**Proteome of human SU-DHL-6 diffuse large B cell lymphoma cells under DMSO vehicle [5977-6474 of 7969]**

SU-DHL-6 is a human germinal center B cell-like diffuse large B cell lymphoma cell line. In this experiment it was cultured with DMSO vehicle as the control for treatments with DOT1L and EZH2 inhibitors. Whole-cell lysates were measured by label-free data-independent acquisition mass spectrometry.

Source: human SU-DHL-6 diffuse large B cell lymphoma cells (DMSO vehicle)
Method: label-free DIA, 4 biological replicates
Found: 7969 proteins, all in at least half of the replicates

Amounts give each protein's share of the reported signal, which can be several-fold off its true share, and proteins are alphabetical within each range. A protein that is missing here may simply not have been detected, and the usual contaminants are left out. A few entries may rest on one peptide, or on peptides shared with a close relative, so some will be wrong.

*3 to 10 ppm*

| gene | description |
| --- | --- |
| ABCC4 | ATP-binding cassette sub-family C member 4 |
| ABHD5 | 1-acylglycerol-3-phosphate O-acyltransferase ABHD5 |
| ACAD10 | Acyl-CoA dehydrogenase family member 10 |
| ACY3 | N-acyl-aromatic-L-amino acid amidohydrolase (carboxylate-forming) |
| ADAM17 | Disintegrin and metalloproteinase domain-containing protein 17 |
| ADAT2 | tRNA-specific adenosine deaminase 2 |
| ADCK1 | AarF domain-containing protein kinase 1 |
| ADIPOR1 | Adiponectin receptor protein 1 |
| AGPAT1 | 1-acyl-sn-glycerol-3-phosphate acyltransferase alpha |
| AGTRAP | Type-1 angiotensin II receptor-associated protein |
| AHNAK2 | Protein AHNAK2 |
| AIRIM | AFG2-interacting ribosome maturation factor |
| AK1 | Adenylate kinase isoenzyme 1 |
| ALAS1 | 5-aminolevulinate synthase, non-specific, mitochondrial |
| AMBRA1 | Activating molecule in BECN1-regulated autophagy protein 1 |
| AMMECR1 | Nuclear protein AMMECR1 |
| AMZ2 | Archaemetzincin-2 |
| ANKRD10 | Ankyrin repeat domain-containing protein 10 |
| ANKRD46 | Ankyrin repeat domain-containing protein 46 |
| AP1S3 | AP-1 complex subunit sigma-3 |
| AP5M1 | AP-5 complex subunit mu-1 |
| AP5S1 | AP-5 complex subunit sigma-1 |
| APC | Adenomatous polyposis coli protein |
| ARFRP1 | ADP-ribosylation factor-related protein 1 |
| ARHGEF39 | Rho guanine nucleotide exchange factor 39 |
| ARL5A | ADP-ribosylation factor-like protein 5A |
| ARSB | Arylsulfatase B |
| ATE1 | Arginyl-tRNA--protein transferase 1 |
| ATF2 | Cyclic AMP-dependent transcription factor ATF-2 |
| ATP13A3 | Polyamine-transporting ATPase 13A3 |
| ATXN1L | Ataxin-1-like |
| B4GALT3 | Beta-1,4-galactosyltransferase 3 |
| BANP | Protein BANP |
| BCAP29 | B-cell receptor-associated protein 29 |
| BCAS3 | BCAS3 microtubule associated cell migration factor |
| BCKDHB | 2-oxoisovalerate dehydrogenase subunit beta, mitochondrial |
| BCL9 | B-cell CLL/lymphoma 9 protein |
| BCL9L | B-cell CLL/lymphoma 9-like protein |
| BIRC2 | Baculoviral IAP repeat-containing protein 2 |
| BLOC1S2 | Biogenesis of lysosome-related organelles complex 1 subunit 2 |
| BLTP3A | Bridge-like lipid transfer protein family member 3A |
| BNIP3 | BCL2/adenovirus E1B 19 kDa protein-interacting protein 3 |
| BRMS1 | Breast cancer metastasis-suppressor 1 |
| BTBD1 | BTB/POZ domain-containing protein 1 |
| C15orf39 | Uncharacterized protein C15orf39 |
| C15orf40 | UPF0235 protein C15orf40 |
| C1orf43 | Protein C1orf43 |
| C2CD3 | C2 domain-containing protein 3 |
| C2orf69 | Mitochondrial protein C2orf69 |
| C5orf24 | UPF0461 protein C5orf24 |
| C9orf72 | Guanine nucleotide exchange factor C9orf72 |
| CACUL1 | CDK2-associated and cullin domain-containing protein 1 |
| CASKIN2 | Caskin-2 |
| CASP8AP2 | CASP8-associated protein 2 |
| CASTOR1 | Cytosolic arginine sensor for mTORC1 subunit 1 |
| CBFA2T2/CBFA2T3/RUNX1T1 | Protein CBFA2T2 |
| CCDC32 | Coiled-coil domain-containing protein 32 |
| CCDC69 | Coiled-coil domain-containing protein 69 |
| CCDC71L | Coiled-coil domain-containing protein 71L |
| CCDC91 | Coiled-coil domain-containing protein 91 |
| CCNH | Cyclin-H |
| CCRL2 | C-C chemokine receptor-like 2 |
| CDC16 | Cell division cycle protein 16 homolog |
| CDK14 | Cyclin-dependent kinase 14 |
| CDKN3 | Cyclin-dependent kinase inhibitor 3 |
| CEP104 | Centrosomal protein of 104 kDa |
| CEP128 | Centrosomal protein of 128 kDa |
| CEP57 | Centrosomal protein of 57 kDa |
| CEP63 | Centrosomal protein of 63 kDa |
| CERS5 | Ceramide synthase 5 |
| CFAP97 | Cilia- and flagella-associated protein 97 |
| CHPF2 | Chondroitin sulfate glucuronyltransferase |
| CHST11 | Carbohydrate sulfotransferase 11 |
| CHSY1 | Chondroitin sulfate synthase 1 |
| CINP | Cyclin-dependent kinase 2-interacting protein |
| CLCN6 | H(+)/Cl(-) exchange transporter 6 |
| CLK2 | Dual specificity protein kinase CLK2 |
| CLN5 | Bis(monoacylglycero)phosphate synthase CLN5 |
| CNNM4 | Metal transporter CNNM4 |
| CNOT6L | CCR4-NOT transcription complex subunit 6-like |
| CNPY4 | Protein canopy homolog 4 |
| COA1 | Cytochrome c oxidase assembly factor 1 homolog |
| COLEC12 | Collectin-12 |
| COMMD8 | COMM domain-containing protein 8 |
| COMTD1 | Catechol O-methyltransferase domain-containing protein 1 |
| CPXM1 | Probable carboxypeptidase X1 |
| CSF2RB | Cytokine receptor common subunit beta |
| CSRP2 | Cysteine and glycine-rich protein 2 |
| DCAF15 | DDB1- and CUL4-associated factor 15 |
| DCAF4 | DDB1- and CUL4-associated factor 4 |
| DDX11 | ATP-dependent DNA helicase DDX11 |
| DDX11L8 | Putative ATP-dependent DNA helicase DDX11-like protein 8 |
| DENND10/DENND10P1 | DENN domain-containing protein 10 |
| DENND4B | DENN domain-containing protein 4B |
| DENND5B | DENN domain-containing protein 5B |
| DESI1 | Desumoylating isopeptidase 1 |
| DFFB | DNA fragmentation factor subunit beta |
| DGKE | Diacylglycerol kinase epsilon |
| DGKH | Diacylglycerol kinase eta |
| DHRS7 | Dehydrogenase/reductase SDR family member 7 |
| DHX34 | Probable ATP-dependent RNA helicase DHX34 |
| DMAC2 | Distal membrane-arm assembly complex protein 2 |
| DMXL1 | DmX-like protein 1 |
| DMXL2 | DmX-like protein 2 |
| DNAJC16 | DnaJ homolog subfamily C member 16 |
| DNAJC6 | Auxilin |
| DNLZ | DNL-type zinc finger protein |
| DOCK9 | Dedicator of cytokinesis protein 9 |
| DOK1 | Docking protein 1 |
| DPH6 | Diphthine--ammonia ligase |
| DPH7 | Diphthine methyltransferase |
| DVL1/DVL1P1 | Segment polarity protein dishevelled homolog DVL-1 |
| EDEM3 | ER degradation-enhancing alpha-mannosidase-like protein 3 |
| EDRF1 | Erythroid differentiation-related factor 1 |
| EFNB2 | Ephrin-B2 |
| ENG | Endoglin |
| ENGASE | Cytosolic endo-beta-N-acetylglucosaminidase |
| EPC1 | Enhancer of polycomb homolog 1 |
| ERF | ETS domain-containing transcription factor ERF |
| EXOG | Nuclease EXOG, mitochondrial |
| F13A1 | Coagulation factor XIII A chain |
| F2RL3 | Proteinase-activated receptor 4 |
| F8A1 | 40-kDa huntingtin-associated protein |
| FAM117B | Protein FAM117B |
| FAM177A1 | Protein FAM177A1 |
| FAM20B | Glycosaminoglycan xylosylkinase |
| FANCG | Fanconi anemia group G protein |
| FARS2 | Phenylalanine--tRNA ligase, mitochondrial |
| FBXO4 | F-box only protein 4 |
| FIZ1 | Flt3-interacting zinc finger protein 1 |
| FKBP7 | Peptidyl-prolyl cis-trans isomerase FKBP7 |
| FKBPL | FK506-binding protein-like |
| FOXJ3 | Forkhead box protein J3 |
| FRMD8 | FERM domain-containing protein 8 |
| GALNT14 | Polypeptide N-acetylgalactosaminyltransferase 14 |
| GATAD1 | GATA zinc finger domain-containing protein 1 |
| GDAP2 | Ganglioside-induced differentiation-associated protein 2 |
| GGT7 | Glutathione hydrolase 7 |
| GINM1 | Glycoprotein integral membrane protein 1 |
| GLCCI1 | Glucocorticoid-induced transcript 1 protein |
| GNPTG | N-acetylglucosamine-1-phosphotransferase subunit gamma |
| GPATCH2 | G patch domain-containing protein 2 |
| GPBP1 | Vasculin |
| GPR108 | Protein GPR108 |
| GPR18 | N-arachidonyl glycine receptor |
| GPR180 | Integral membrane protein GPR180 |
| GPRC5B | G-protein coupled receptor family C group 5 member B |
| GTPBP8 | GTP-binding protein 8 |
| HACL1 | 2-hydroxyacyl-CoA lyase 1 |
| HEBP2 | Heme-binding protein 2 |
| HECA | Headcase protein homolog |
| HERPUD1 | Homocysteine-responsive endoplasmic reticulum-resident ubiquitin-like domain member 1 protein |
| HERPUD2 | Homocysteine-responsive endoplasmic reticulum-resident ubiquitin-like domain member 2 protein |
| HMBOX1/HNF1A/HNF1B | Homeobox-containing protein 1 |
| HSP90AA5P | Putative heat shock protein HSP 90-alpha A5 |
| HSPBAP1 | HSPB1-associated protein 1 |
| IFIT5 | Interferon-induced protein with tetratricopeptide repeats 5 |
| IFRD2 | Interferon-related developmental regulator 2 |
| IFT22 | Intraflagellar transport protein 22 homolog |
| IFT74 | Intraflagellar transport protein 74 homolog |
| IFT81 | Intraflagellar transport protein 81 homolog |
| ING1 | Inhibitor of growth protein 1 |
| IRF2BPL | Probable E3 ubiquitin-protein ligase IRF2BPL |
| ITGB1BP1 | Integrin beta-1-binding protein 1 |
| ITPR3 | Inositol 1,4,5-trisphosphate-gated calcium channel ITPR3 |
| ITPRID2 | Protein ITPRID2 |
| JARID2 | Protein Jumonji |
| JMJD1C | Probable JmjC domain-containing histone demethylation protein 2C |
| JMJD4 | 2-oxoglutarate and iron-dependent oxygenase JMJD4 |
| JUP | Junction plakoglobin |
| KBTBD4 | Kelch repeat and BTB domain-containing protein 4 |
| KDM2B | Lysine-specific demethylase 2B |
| KDM5A | Lysine-specific demethylase 5A |
| KDM5C | Lysine-specific demethylase 5C |
| KDM6A/UTY | Lysine-specific demethylase 6A |
| KIF18A | Kinesin-like protein KIF18A |
| KIF1C | Kinesin-like protein KIF1C |
| KIF3A | Kinesin-like protein KIF3A |
| KMT2B | Histone-lysine N-methyltransferase 2B |
| KRIT1 | Krev interaction trapped protein 1 |
| KRTCAP2 | Dolichyl-diphosphooligosaccharide--protein glycosyltransferase subunit KCP2 |
| LAIR1/LAIR2 | Leukocyte-associated immunoglobulin-like receptor 1 |
| LARP1B | La-related protein 1B |
| LENG9 | Leukocyte receptor cluster member 9 |
| LIPT2 | Octanoyl-[acyl-carrier-protein]:protein N-octanoyltransferase LIPT2, mitochondrial |
| LNX1 | E3 ubiquitin-protein ligase LNX |
| LPCAT4 | Lysophospholipid acyltransferase LPCAT4 |
| LPGAT1 | Acyl-CoA:lysophosphatidylglycerol acyltransferase 1 |
| LPIN1 | Phosphatidate phosphatase LPIN1 |
| LPP | Lipoma-preferred partner |
| LRCH1 | Leucine-rich repeat and calponin homology domain-containing protein 1 |
| LRP6 | Low-density lipoprotein receptor-related protein 6 |
| LRP8 | Low-density lipoprotein receptor-related protein 8 |
| LRR1 | Leucine-rich repeat protein 1 |
| LRRK1 | Leucine-rich repeat serine/threonine-protein kinase 1 |
| LSM11 | U7 snRNA-associated Sm-like protein LSm11 |
| LXN | Latexin |
| LZTFL1 | Leucine zipper transcription factor-like protein 1 |
| LZTR1 | Leucine-zipper-like transcriptional regulator 1 |
| MANBA | Beta-mannosidase |
| MANEAL | Glycoprotein endo-alpha-1,2-mannosidase-like protein |
| MAPKAP1 | Target of rapamycin complex 2 subunit MAPKAP1 |
| MARCHF3 | E3 ubiquitin-protein ligase MARCHF3 |
| MARCHF7 | E3 ubiquitin-protein ligase MARCHF7 |
| MCRIP1 | Mapk-regulated corepressor-interacting protein 1 |
| MED19 | Mediator of RNA polymerase II transcription subunit 19 |
| METTL8 | tRNA N(3)-cytidine methyltransferase METTL8, mitochondrial |
| MFSD11 | UNC93-like protein MFSD11 |
| MGAT5 | Alpha-1,6-mannosylglycoprotein 6-beta-N-acetylglucosaminyltransferase A |
| MGRN1 | E3 ubiquitin-protein ligase MGRN1 |
| MKLN1 | Muskelin |
| MLXIP | MLX-interacting protein |
| MMAA | Methylmalonic aciduria type A protein, mitochondrial |
| MMACHC | Cyanocobalamin reductase / alkylcobalamin dealkylase |
| MPHOSPH9 | M-phase phosphoprotein 9 |
| MPPED2 | Metallophosphoesterase MPPED2 |
| MPV17 | Mitochondrial inner membrane protein Mpv17 |
| MRPL42 | Large ribosomal subunit protein mL42 |
| MSRB2 | Methionine-R-sulfoxide reductase B2, mitochondrial |
| MTCL1 | Microtubule cross-linking factor 1 |
| MTFR1L | Mitochondrial fission regulator 1-like |
| MTMR10 | Myotubularin-related protein 10 |
| MUL1 | Mitochondrial ubiquitin ligase activator of NFKB 1 |
| MYO18B | Unconventional myosin-XVIIIb |
| MYORG | Myogenesis-regulating glycosidase |
| NAB1 | NGFI-A-binding protein 1 |
| NANP | N-acylneuraminate-9-phosphatase |
| NAPB | Beta-soluble NSF attachment protein |
| NCOA3 | Nuclear receptor coactivator 3 |
| NDUFAF5 | Arginine-hydroxylase NDUFAF5, mitochondrial |
| NDUFB8 | NADH dehydrogenase [ubiquinone] 1 beta subcomplex subunit 8, mitochondrial |
| NECAP1 | Adaptin ear-binding coat-associated protein 1 |
| NECTIN2 | Nectin-2 |
| NEO1 | Neogenin |
| NFATC1 | Nuclear factor of activated T-cells, cytoplasmic 1 |
| NMT2 | Glycylpeptide N-tetradecanoyltransferase 2 |
| NOL3 | Nucleolar protein 3 |
| NOTCH2 | Neurogenic locus notch homolog protein 2 |
| NRDE2 | Nuclear exosome regulator NRDE2 |
| NSMAF | Protein FAN |
| NTAQ1 | Protein N-terminal glutamine amidohydrolase |
| NUFIP1 | FMR1-interacting protein NUFIP1 |
| OMA1 | Metalloendopeptidase OMA1, mitochondrial |
| ORC1 | Origin recognition complex subunit 1 |
| OXR1 | Oxidation resistance protein 1 |
| P2RX4 | P2X purinoceptor 4 |
| PARS2 | Probable proline--tRNA ligase, mitochondrial |
| PDCD2 | Programmed cell death protein 2 |
| PDE3B | cGMP-inhibited 3',5'-cyclic phosphodiesterase 3B |
| PDE6D | Retinal rod rhodopsin-sensitive cGMP 3',5'-cyclic phosphodiesterase subunit delta |
| PDE7A | High affinity 3',5'-cyclic-AMP phosphodiesterase 7A |
| PDK1 | [Pyruvate dehydrogenase (acetyl-transferring)] kinase isozyme 1, mitochondrial |
| PDLIM2 | PDZ and LIM domain protein 2 |
| PEA15 | Astrocytic phosphoprotein PEA-15 |
| PEDS1 | Plasmanylethanolamine desaturase 1 |
| PFDN1 | Prefoldin subunit 1 |
| PFDN5 | Prefoldin subunit 5 |
| PGK2 | Phosphoglycerate kinase 2 |
| PHACTR4 | Phosphatase and actin regulator 4 |
| PHF19 | PHD finger protein 19 |
| PIGM | GPI alpha-1,4-mannosyltransferase I, catalytic subunit |
| PIGU | GPI-anchor transamidase component PIGU |
| PIK3C2A | Phosphatidylinositol 4-phosphate 3-kinase C2 domain-containing subunit alpha |
| PIK3R3 | Phosphatidylinositol 3-kinase regulatory subunit gamma |
| PKN2 | Serine/threonine-protein kinase N2 |
| PKP4 | Plakophilin-4 |
| PLEKHA8/PLEKHA8P1 | Pleckstrin homology domain-containing family A member 8 |
| PLEKHM2 | Pleckstrin homology domain-containing family M member 2 |
| PLEKHO2 | Pleckstrin homology domain-containing family O member 2 |
| PMS1 | PMS1 protein homolog 1 |
| PNPLA6 | Patatin-like phospholipase domain-containing protein 6 |
| POLE2 | DNA polymerase epsilon subunit 2 |
| POLE4 | DNA polymerase epsilon subunit 4 |
| POLM | DNA-directed DNA/RNA polymerase mu |
| POLR1H | DNA-directed RNA polymerase I subunit RPA12 |
| POLR3H | DNA-directed RNA polymerase III subunit RPC8 |
| POM121C | Nuclear envelope pore membrane protein POM 121C |
| POMP | Proteasome maturation protein |
| POMT2 | Protein O-mannosyl-transferase 2 |
| POU2F2 | POU domain, class 2, transcription factor 2 |
| PPP1R16B | Protein phosphatase 1 regulatory inhibitor subunit 16B |
| PPP1R3D | Protein phosphatase 1 regulatory subunit 3D |
| PPP2R3B | Serine/threonine-protein phosphatase 2A regulatory subunit B'' subunit beta |
| PPTC7 | Protein phosphatase PTC7 homolog |
| PRKAR1B | cAMP-dependent protein kinase type I-beta regulatory subunit |
| PRPF40B | Pre-mRNA-processing factor 40 homolog B |
| PTPN12 | Tyrosine-protein phosphatase non-receptor type 12 |
| PTPRCAP | Protein tyrosine phosphatase receptor type C-associated protein |
| PUDP | Pseudouridine-5'-phosphatase |
| PWWP2A | PWWP domain-containing protein 2A |
| PWWP2B | PWWP domain-containing protein 2B |
| PYGO2 | Pygopus homolog 2 |
| RAB3IP | Rab-3A-interacting protein |
| RAB5IF | GEL complex subunit OPTI |
| RAB6C | Ras-related protein Rab-6C |
| RALGPS2 | Ras-specific guanine nucleotide-releasing factor RalGPS2 |
| RAP1GAP2 | Rap1 GTPase-activating protein 2 |
| RAP2B | Ras-related protein Rap-2b |
| RASSF1 | Ras association domain-containing protein 1 |
| RECQL5 | ATP-dependent DNA helicase Q5 |
| RERE | Arginine-glutamic acid dipeptide repeats protein |
| RESF1 | Retroelement silencing factor 1 |
| REST | RE1-silencing transcription factor |
| REXO1 | RNA exonuclease 1 homolog |
| RFXANK | DNA-binding protein RFXANK |
| RGP1 | RAB6A-GEF complex partner protein 2 |
| RHOH | Rho-related GTP-binding protein RhoH |
| RLIG1 | RNA ligase 1 |
| RLIM | E3 ubiquitin-protein ligase RLIM |
| RWDD2B | RWD domain-containing protein 2B |
| S100A11 | Protein S100-A11 |
| S100PBP | S100P-binding protein |
| SCAI | Protein SCAI |
| SDHAF1 | Succinate dehydrogenase assembly factor 1, mitochondrial |
| SDHAF2 | Succinate dehydrogenase assembly factor 2, mitochondrial |
| SECISBP2L | Selenocysteine insertion sequence-binding protein 2-like |
| SELENOI | Ethanolaminephosphotransferase 1 |
| SELENOO | Protein adenylyltransferase SelO, mitochondrial |
| SERPINF1 | Pigment epithelium-derived factor |
| SESN1 | Sestrin-1 |
| SFT2D3 | Vesicle transport protein SFT2C |
| SGO2 | Shugoshin 2 |
| SHARPIN | Sharpin |
| SHQ1 | Protein SHQ1 homolog |
| SIK2 | Serine/threonine-protein kinase SIK2 |
| SIK3 | Serine/threonine-protein kinase SIK3 |
| SKA2 | Spindle and kinetochore-associated protein 2 |
| SLC11A2 | Natural resistance-associated macrophage protein 2 |
| SLC25A42 | Mitochondrial coenzyme A transporter SLC25A42 |
| SLC35A2 | UDP-galactose translocator |
| SLC35C1 | GDP-fucose transporter 1 |
| SLC39A10 | Zinc transporter ZIP10 |
| SLC46A1 | Proton-coupled folate transporter |
| SLC5A3 | Sodium/myo-inositol cotransporter |
| SLX4 | Structure-specific endonuclease subunit SLX4 |
| SMCR8 | Guanine nucleotide exchange protein SMCR8 |
| SMIM26 | Small integral membrane protein 26 |
| SMURF1 | E3 ubiquitin-protein ligase SMURF1 |
| SMYD4 | Protein-lysine N-methyltransferase SMYD4 |
| SNAPC5 | snRNA-activating protein complex subunit 5 |
| SNX11 | Sorting nexin-11 |
| SNX29 | Sorting nexin-29 |
| SPI1 | Transcription factor PU.1 |
| ST8SIA4 | CMP-N-acetylneuraminate-poly-alpha-2,8-sialyltransferase |
| STIL | SCL-interrupting locus protein |
| STK25 | Serine/threonine-protein kinase 25 |
| STMN3 | Stathmin-3 |
| STYX | Serine/threonine/tyrosine-interacting protein |
| SUPT20H | Transcription factor SPT20 homolog |
| SYT11 | Synaptotagmin-11 |
| SYTL1 | Synaptotagmin-like protein 1 |
| TAF3 | Transcription initiation factor TFIID subunit 3 |
| TAMM41 | Phosphatidate cytidylyltransferase, mitochondrial |
| TANC2 | Protein TANC2 |
| TAOK1 | Serine/threonine-protein kinase TAO1 |
| TARS3 | Threonine--tRNA ligase 2, cytoplasmic |
| TBC1D22B | TBC1 domain family member 22B |
| TBCEL | Tubulin-specific chaperone cofactor E-like protein |
| TBCK | TBC domain-containing protein kinase-like protein |
| TBL1X | F-box-like/WD repeat-containing protein TBL1X |
| TCF20 | Transcription factor 20 |
| TDG | G/T mismatch-specific thymine DNA glycosylase |
| TDRKH | Tudor and KH domain-containing protein |
| TEFM | Transcription elongation factor, mitochondrial |
| TENT2 | Poly(A) RNA polymerase GLD2 |
| TEX2 | Testis-expressed protein 2 |
| THADA | tRNA (32-2'-O)-methyltransferase regulator THADA |
| TMEM106A | Transmembrane protein 106A |
| TMEM167B | Protein kish-B |
| TMEM179B | Transmembrane protein 179B |
| TMEM186 | Transmembrane protein 186 |
| TMEM222 | Transmembrane protein 222 |
| TMEM223 | Transmembrane protein 223 |
| TMEM254 | Transmembrane protein 254 |
| TMEM39B | Transmembrane protein 39B |
| TMEM68 | DGAT1/2-independent enzyme synthesizing storage lipids |
| TMEM87B | Transmembrane protein 87B |
| TMLHE | Trimethyllysine dioxygenase, mitochondrial |
| TMTC4 | Protein O-mannosyl-transferase TMTC4 |
| TNFRSF8 | Tumor necrosis factor receptor superfamily member 8 |
| TNFSF9 | Tumor necrosis factor ligand superfamily member 9 |
| TNIP2 | TNFAIP3-interacting protein 2 |
| TP53 | Cellular tumor antigen p53 |
| TRADD | Tumor necrosis factor receptor type 1-associated DEATH domain protein |
| TRAPPC10 | Trafficking protein particle complex subunit 10 |
| TSC22D1 | TSC22 domain family protein 1 |
| TSKU | Tsukushi |
| TSPO | Translocator protein |
| TTF1 | Transcription termination factor 1 |
| TTL | Tubulin--tyrosine ligase |
| TTPAL | Alpha-tocopherol transfer protein-like |
| TXN2 | Thioredoxin, mitochondrial |
| UBL3 | Ubiquitin-like protein 3 |
| ULK2 | Serine/threonine-protein kinase ULK2 |
| UNC119 | Protein unc-119 homolog A |
| UQCC2 | Ubiquinol-cytochrome c reductase complex assembly factor 2 |
| URM1 | Ubiquitin-related modifier 1 |
| USP12/USP46 | Ubiquitin carboxyl-terminal hydrolase 12 |
| USP19 | Ubiquitin carboxyl-terminal hydrolase 19 |
| USP38 | Ubiquitin carboxyl-terminal hydrolase 38 |
| USP4 | Ubiquitin carboxyl-terminal hydrolase 4 |
| UVRAG | UV radiation resistance-associated gene protein |
| VAMP2 | Vesicle-associated membrane protein 2 |
| VEZF1 | Vascular endothelial zinc finger 1 |
| VPS13B | Intermembrane lipid transfer protein VPS13B |
| WDFY2 | WD repeat and FYVE domain-containing protein 2 |
| WDR20 | WD repeat-containing protein 20 |
| XPA | DNA repair protein complementing XP-A cells |
| YIPF5 | Protein YIPF5 |
| ZBTB10 | Zinc finger and BTB domain-containing protein 10 |
| ZBTB17 | Zinc finger and BTB domain-containing protein 17 |
| ZC3H12D | Probable ribonuclease ZC3H12D |
| ZC3H3 | Zinc finger CCCH domain-containing protein 3 |
| ZC4H2 | Zinc finger C4H2 domain-containing protein |
| ZCCHC17 | Zinc finger CCHC domain-containing protein 17 |
| ZDHHC2 | Palmitoyltransferase ZDHHC2 |
| ZDHHC9 | Palmitoyltransferase ZDHHC9 |
| ZFAND3 | AN1-type zinc finger protein 3 |
| ZFAND6 | AN1-type zinc finger protein 6 |
| ZFHX3 | Zinc finger homeobox protein 3 |
| ZFP36L1 | mRNA decay activator protein ZFP36L1 |
| ZFP64 | Zinc finger protein 64 |
| ZFP82 | Zinc finger protein 82 homolog |
| ZMIZ1 | Zinc finger MIZ domain-containing protein 1 |
| ZMYND11 | Zinc finger MYND domain-containing protein 11 |
| ZNF121 | Zinc finger protein 121 |
| ZNF292 | Zinc finger protein 292 |
| ZNF324 | Zinc finger protein 324A |
| ZNF444 | Zinc finger protein 444 |
| ZNF518A | Zinc finger protein 518A |
| ZNF557 | Zinc finger protein 557 |
| ZNF564 | Zinc finger protein 564 |
| ZNF579 | Zinc finger protein 579 |
| ZNF618 | Zinc finger protein 618 |
| ZNF644 | Zinc finger protein 644 |
| ZNF655 | Zinc finger protein 655 |
| ZNG1B | Zinc-regulated GTPase metalloprotein activator 1B |
| ZNRD2 | Protein ZNRD2 |

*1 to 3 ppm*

| gene | protein |
| --- | --- |
| ADA2 | Adenosine deaminase 2 |
| AKAP5 | A-kinase anchor protein 5 |
| ANKRD49 | Ankyrin repeat domain-containing protein 49 |
| APH1B | Gamma-secretase subunit APH-1B |
| ARHGEF12 | Rho guanine nucleotide exchange factor 12 |
| ASAP2 | Arf-GAP with SH3 domain, ANK repeat and PH domain-containing protein 2 |
| ASB1 | Ankyrin repeat and SOCS box protein 1 |
| ATAT1 | Alpha-tubulin N-acetyltransferase 1 |
| AVEN | Cell death regulator Aven |
| BRAF | Serine/threonine-protein kinase B-raf |
| BRD1 | Bromodomain-containing protein 1 |
| C1orf159 | Uncharacterized protein C1orf159 |
| CANT1 | Soluble calcium-activated nucleotidase 1 |
| CCDC186 | Coiled-coil domain-containing protein 186 |
| CDKN2C | Cyclin-dependent kinase 4 inhibitor C |
| E2F3 | Transcription factor E2F3 |
| E2F5 | Transcription factor E2F5 |
| EOGT | EGF domain-specific O-linked N-acetylglucosamine transferase |
| FAM171A2 | Protein FAM171A2 |
| FAM83D | Protein FAM83D |
| FBXO33 | F-box only protein 33 |
| FEM1B | Protein fem-1 homolog B |
| FKBP4 | Peptidyl-prolyl cis-trans isomerase FKBP4 |
| GTPBP2 | GTP-binding protein 2 |
| HACE1 | E3 ubiquitin-protein ligase HACE1 |
| ICOSLG | ICOS ligand |
| IL17RA | Interleukin-17 receptor A |
| LIN9 | Protein lin-9 homolog |
| MILR1 | Allergin-1 |
| MKNK1 | MAP kinase-interacting serine/threonine-protein kinase 1 |
| MLLT10 | Protein AF-10 |
| MON1A | Vacuolar fusion protein MON1 homolog A |
| NME3 | Nucleoside diphosphate kinase 3 |
| POLG2 | DNA polymerase subunit gamma-2 |
| PSMG4 | Proteasome assembly chaperone 4 |
| PXMP4 | Peroxisomal membrane protein 4 |
| R3HCC1 | R3H and coiled-coil domain-containing protein 1 |
| RIPK2 | Receptor-interacting serine/threonine-protein kinase 2 |
| SAMD9L | Sterile alpha motif domain-containing protein 9-like |
| SCAP | Sterol regulatory element-binding protein cleavage-activating protein |
| SEC22A | Vesicle-trafficking protein SEC22a |
| SGPP1 | Sphingosine-1-phosphate phosphatase 1 |
| SHFL | Shiftless antiviral inhibitor of ribosomal frameshifting protein |
| SHPRH | E3 ubiquitin-protein ligase SHPRH |
| SLC25A30 | Kidney mitochondrial carrier protein 1 |
| SLC35E1 | Solute carrier family 35 member E1 |
| SLC41A1 | Solute carrier family 41 member 1 |
| TBC1D25 | TBC1 domain family member 25 |
| TIMM8B | Mitochondrial import inner membrane translocase subunit Tim8 B |
| TMCO6 | Transmembrane and coiled-coil domain-containing protein 6 |
| TMEM127 | Transmembrane protein 127 |
| TMEM135 | Transmembrane protein 135 |
| TNFRSF21 | Tumor necrosis factor receptor superfamily member 21 |
| TNRC6C | Trinucleotide repeat-containing gene 6C protein |
| TOR2A | Torsin-2A |
| TPRN | Taperin |
| TRAF4 | TNF receptor-associated factor 4 |
| TRIT1 | tRNA dimethylallyltransferase |
| WWP1 | NEDD4-like E3 ubiquitin-protein ligase WWP1 |
| ZIK1 | Zinc finger protein interacting with ribonucleoprotein K |